SIGLEC10 (Sialic acid-binding Ig-like lectin 10), Homo sapiens

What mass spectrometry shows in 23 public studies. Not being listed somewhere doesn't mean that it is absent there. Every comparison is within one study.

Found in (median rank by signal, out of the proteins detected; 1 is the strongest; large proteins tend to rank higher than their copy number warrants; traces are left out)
- intermediate monocytes | no. 1300 of 4100 (1 study)
- iPSC-derived microglia | no. 1900 of 6500 (3 studies, 1800 to 2600)
- monocytes | no. 1300 of 3000 (1 study)
- macrophages | no. 1600 of 3900 (1 study)
- iPSC-derived macrophages | no. 2500 of 9100 (1 study)
- pleura | no. 2600 of 5500 (1 study)
- peripheral blood mononuclear cells | no. 3300 of 5900 (1 study)
- HUVEC | no. 3500 of 6500 (1 study)
- microglia | no. 4000 of 7200 (1 study)
- monocyte-derived macrophages | no. 3700 of 5700 (1 study)

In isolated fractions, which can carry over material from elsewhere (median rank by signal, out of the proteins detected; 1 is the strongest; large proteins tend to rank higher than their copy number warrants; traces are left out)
- monocytes, cell surface | no. 110 of 500 (1 study)

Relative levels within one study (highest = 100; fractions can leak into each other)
- 380 cells 100, COG-LL-402h cells 93, MN-60 cells 77, Kasumi-10 cells 68, down to DND-41 cells 6

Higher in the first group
- CTCF degradation by IAA (12 h) vs untreated, in human SEM B-cell acute lymphoblastic leukemia cells carrying an auxin-inducible degron on CTCF: 1.5-fold (n=3)
- CTCF degradation by IAA (24 h) vs untreated, in human SEM B-cell acute lymphoblastic leukemia cells carrying an auxin-inducible degron on CTCF: 2.3-fold (n=3)
- CTCF degradation by IAA (48 h) vs untreated, in human SEM B-cell acute lymphoblastic leukemia cells carrying an auxin-inducible degron on CTCF: 2.5-fold (n=3)

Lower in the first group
- EBV infection (2 days) vs uninfected, in primary B cells isolated from human peripheral blood and cultured: 1.7-fold (n=3)
- EBV infection (4 days) vs uninfected, in primary B cells isolated from human peripheral blood and cultured: 2.2-fold (n=3)
- EBV infection (7 days) vs uninfected, in primary B cells isolated from human peripheral blood and cultured: 2.3-fold (n=3)
- EBV infection (14 days) vs uninfected, in primary B cells isolated from human peripheral blood and cultured: 2.1-fold (n=3)
- M2a vs M1 polarization, both in 2D culture, in human macrophages cultured on type I collagen: 5.4-fold (n=2)
- M2a vs M1 polarization, both in 3D collagen gel, in human macrophages cultured on type I collagen: 10-fold (n=2)
- CAF-induced MDSC vs immature dendritic cells, in monocyte-derived myeloid cells from healthy human blood donors: quantified only in Immature DC (n=3)

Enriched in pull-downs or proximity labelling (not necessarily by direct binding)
- galectin-9 IP vs isotype IgG IP, in anti-galectin-9 immunoprecipitates from human monocyte-derived dendritic cells vs anti-IgG isotype control immunoprecipitates from human monocyte-derived dendritic cells: quantified only in Gal9 IP (n=3)

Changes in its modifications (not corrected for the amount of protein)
- K610 ubiquitination (GlyGly on lysine) (Q96LC7): 3-IB-PP1 (5 min) vs DMSO, in human TMD8 B-cell lymphoma cells expressing analog-sensitive CSK-T266G: 1.7-fold higher (n=3)
- S589 phosphorylation (Q96LC7): SCF (8 min) vs untreated, in human skin-derived mast cells cultured from skin: 3.5-fold higher (n=3)
- Y597 tyrosine phosphorylation (Q96LC7): CSK inhibitor (15 min) vs DMSO, in human TMD8 B-cell lymphoma cells: 2.2-fold higher (n=3)
- Y597 tyrosine phosphorylation (Q96LC7): CSK inhibitor (120 min) vs DMSO, in human TMD8 B-cell lymphoma cells: 2.1-fold higher (n=3)
- Y641 tyrosine phosphorylation (Q96LC7): 3-IB-PP1 (15 min) vs DMSO, in human TMD8 B-cell lymphoma cells expressing analog-sensitive CSK-T266G: 2.6-fold higher (n=2)
- Y641 tyrosine phosphorylation (Q96LC7): CSK inhibitor (15 min) vs DMSO, in human TMD8 B-cell lymphoma cells: 1.7-fold higher (n=3)
- Y641 tyrosine phosphorylation (Q96LC7): CSK inhibitor (120 min) vs DMSO, in human TMD8 B-cell lymphoma cells: 3.3-fold higher (n=3)
- Y667 phosphotyrosine (Q96LC7): BTK L528W vs wild-type BTK, both DMSO-treated, in human TMD8 lymphoma cells expressing BTK: 1.4-fold higher (n=2)
- Y667 phosphotyrosine (Q96LC7): pirtobrutinib vs DMSO in wild-type BTK cells, in human TMD8 lymphoma cells expressing BTK: 2.4-fold higher (n=2)
- Y667 phosphotyrosine (Q96LC7): pirtobrutinib vs DMSO in BTK L528W cells, in human TMD8 lymphoma cells expressing BTK: 1.7-fold higher (n=3)
- Y667 tyrosine phosphorylation (Q96LC7): 3-IB-PP1 (15 min) vs DMSO, in human TMD8 B-cell lymphoma cells expressing analog-sensitive CSK-T266G: 1.6-fold higher (n=2)
- Y691 phosphorylation (Q96LC7): 30 min anti-IgM stimulation vs unstimulated, both with DMSO solvent, in human BL-2 Burkitt lymphoma cells: 1.4-fold higher (n=2)
- Y691 phosphorylation (Q96LC7): imatinib-resistant ImR vs parental K562, both drug-free, in human K562 chronic myeloid leukemia cells and their imatinib-resistant derivative ImR: 10-fold lower (n=4)
- Y691 phosphotyrosine (Q96LC7): BTK L528W vs wild-type BTK, both DMSO-treated, in human TMD8 lymphoma cells expressing BTK: 1.4-fold higher (n=2)
- Y691 phosphotyrosine (Q96LC7): pirtobrutinib vs DMSO in wild-type BTK cells, in human TMD8 lymphoma cells expressing BTK: 2.7-fold higher (n=2)
- Y691 phosphotyrosine (Q96LC7): pirtobrutinib vs DMSO in BTK L528W cells, in human TMD8 lymphoma cells expressing BTK: 1.8-fold higher (n=3)
- Y691 tyrosine phosphorylation (Q96LC7): 3-IB-PP1 (15 min) vs DMSO, in human TMD8 B-cell lymphoma cells expressing analog-sensitive CSK-T266G: 1.6-fold higher (n=2)
- Y691 tyrosine phosphorylation (Q96LC7): CSK inhibitor (15 min) vs DMSO, in human TMD8 B-cell lymphoma cells: 2-fold higher (n=3)